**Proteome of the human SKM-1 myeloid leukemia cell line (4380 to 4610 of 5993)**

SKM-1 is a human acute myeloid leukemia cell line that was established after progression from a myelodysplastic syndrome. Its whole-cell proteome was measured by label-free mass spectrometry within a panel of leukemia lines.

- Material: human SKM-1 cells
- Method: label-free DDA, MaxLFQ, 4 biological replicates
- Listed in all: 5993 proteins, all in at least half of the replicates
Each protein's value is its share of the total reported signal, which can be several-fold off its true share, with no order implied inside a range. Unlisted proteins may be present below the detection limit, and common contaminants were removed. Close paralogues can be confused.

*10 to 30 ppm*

- ACAD8
- ADGRG3
- ADO
- AKAP11
- AKAP13
- ALAD
- ANAPC4
- ARHGAP26
- ARHGAP27
- ARHGAP35
- ARHGEF16
- ARL8A
- ARMH3
- ATAD2B
- ATG12
- ATG16L1
- ATG5
- ATP2C1
- ATXN2
- BAG4
- BAIAP2L1
- BAZ2A
- BCL10
- BET1
- BLOC1S2
- BOLA1
- BRD1
- BRPF1
- BSDC1
- BUB1
- C1orf122
- CAMK4
- CARD8
- CASP10
- CCNB2
- CCNH
- CD37
- CD40
- CD53
- CDIPT
- CDK2AP1/CDK2AP2
- CEP55
- CHAC2
- CKS2
- CLP1
- CNNM4
- COG3
- CXCR4
- CYP20A1
- CYTH4
- DDA1
- DMXL2
- DNAJA4
- DNAJC21
- DPH6
- DUS1L
- DYRK1A
- E2F4
- ECT2
- EIF4ENIF1
- ELOVL1
- EMC3
- EMP3
- EOGT
- ERC1
- ERCC4
- ERGIC2
- ERI3
- EVI2B
- FAM118B
- FAM98A
- FGFR1OP2
- FOXJ3
- GCAT
- GEMIN8
- GINS2
- GLTP
- GNG7
- GOLGA4
- GPATCH11
- GPC4
- GPT2
- GUF1
- HABP2
- HLA-E
- IBA57
- IER3IP1
- IL18
- IMPACT
- INO80
- INTS12
- KIDINS220
- LCMT1
- LDB1
- LGALS8
- LPL
- LRMDA
- LRRC20
- MAP4K2
- MAX
- MEAF6
- MED18
- MED20
- MED24
- MED27
- MED29
- MED8
- MELTF
- MEN1
- METTL14
- METTL16
- METTL2B/METTL2A
- MFSD1
- MIOS
- MIS12
- MMGT1
- MRGBP
- MRPL22
- MTFR1L
- MTG1
- NDRG2
- NDUFA11
- NDUFB8
- NKTR
- NLRC4
- NPC1
- NPRL2
- NSMAF
- ORMDL1
- OSTM1
- PARL
- PARP4
- PASK
- PATZ1
- PDK1
- PDK3
- PDXP
- PHC2
- PLD4
- PLEKHA2
- POLG
- POLR3D
- PPP2R5E
- PRG2
- PRKAB1
- PRORP
- PSMG3
- PTGFRN
- PTPRE
- QRSL1
- QTRT1
- R3HDM1
- RAB13
- RABGGTB
- RAP1A
- RAPGEF6
- RB1CC1
- RBM38/RBM24
- RDH13
- RILPL2
- RIPOR1
- RPL37
- RPP38
- RRP36
- RSBN1
- RSRC2
- RTN4IP1
- RUFY3
- SASS6
- SATB2
- SCAMP4
- SEMA4A
- SETD7
- SETDB1
- SH3BP2
- SHPRH
- SIRT6
- SKA3
- SKP2
- SLC12A9
- SLC16A7
- SLC30A1
- SLC35B2
- SLC39A3
- SMG8
- SNIP1
- SRP19
- SSBP3
- STRIP1
- STX6
- SUPT4H1
- SURF2
- TFAP4
- THADA
- TMEM192
- TNFAIP8L3
- TRAF6
- TRAPPC4
- TREX1
- TRIM26
- TRIM27
- TRIM5
- TRIP11
- TRMT10A
- TRUB2
- TSPAN14
- TSSC4
- TTC17
- TTI2
- TUBGCP4
- UBAC2
- UBE2H
- UBL7
- UNK
- USE1
- USP13
- UXT
- VLDLR
- VMA22
- VPS53
- WASF1
- WDR37
- YIPF5
- ZC3H8
- ZDHHC3
- ZNF146
- ZNF318
- ZNF787
- ZNF830
- ZWILCH
- ZZEF1